Saccharomyces cerevisiae STF1 F(1)-ATPase inhibitor STF1, mitochondrial

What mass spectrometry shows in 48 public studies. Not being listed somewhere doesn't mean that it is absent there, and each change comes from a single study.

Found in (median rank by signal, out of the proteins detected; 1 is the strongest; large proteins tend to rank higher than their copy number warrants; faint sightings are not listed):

  cultured cells	#1100 of 3400 (41 studies, middle half 660 to 1600)
  meiotic cells	#930 of 2600 (1 study)

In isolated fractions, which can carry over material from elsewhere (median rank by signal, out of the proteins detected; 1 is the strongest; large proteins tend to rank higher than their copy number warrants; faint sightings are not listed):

  cultured cells, mitochondria	#280 of 3500 (2 studies, 200 to 350)
  cultured cells, 3,000 g pellet	#880 of 3900 (1 study)
  cultured cells, 1,000 g pellet	#1100 of 3900 (1 study)

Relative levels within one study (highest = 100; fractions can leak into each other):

  fractions of cultured cells: 3,000 g pellet 100, 1,000 g pellet 81, 6,000 g pellet 25

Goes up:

  wild-type Saccharomyces cerevisiae cells grown in SCD medium | tunicamycin (4 h) vs untreated, in rpn4 deletion cells | 2.7x (n=4)
  Saccharomyces cerevisiae cells grown in synthetic complete glucose medium | ups1Δ vs wild type | 1.8x (n=4)
  exponentially growing Saccharomyces cerevisiae W303 cells in YEPD medium at 25 °C | ubc4 deletion vs wild type | 1.4x (n=3)
  Saccharomyces cerevisiae BY4741 cells | 2 h glycerol at 37°C vs glucose, wild type | 3.5x (n=4)
  clarified lysate of Saccharomyces cerevisiae BY4742 cells from log-phase culture | desiccated and rehydrated soluble fraction vs total lysate | 1.7x (n=3)
  whole-cell homogenate of Saccharomyces cerevisiae (strain SSY122) cells grown in SCD medium | 8 mM DTT (2 h) vs untreated | 2.2x (n=3)
  whole-cell homogenate of Saccharomyces cerevisiae (strain SSY122) cells grown in SCD medium | 2 ug/ml tunicamycin (3 h) vs untreated | 5.5x (n=3)
  whole cells of Saccharomyces cerevisiae strain BY4741 | oleate vs glucose as carbon source | 2.1x (n=4)
  haploid Saccharomyces cerevisiae cells grown in SCD medium | prior heat shock vs no heat shock, 1 h glucose starvation | 1.9x (n=4)

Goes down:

  Saccharomyces cerevisiae cells | 2 h recovery vs YPE growth, wild type | 2x (n=3)
  Saccharomyces cerevisiae BY4741 yeast cells | spe1 deletion vs wild type, both under 6 h nitrogen starvation | 3.1x (n=4)
  Saccharomyces cerevisiae cells grown on synthetic minimal glucose medium for 24 h | PMR1 deletion vs wild type | 1.4x (n=3)

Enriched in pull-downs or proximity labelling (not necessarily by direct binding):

  streptavidin pull-downs of desthiobiotin-labeled proteins from Saccharomyces cerevisiae cells | DestniID-Odc1 proximity labeling vs empty-vector control | quantified only in DestniID-Odc1 (n=3)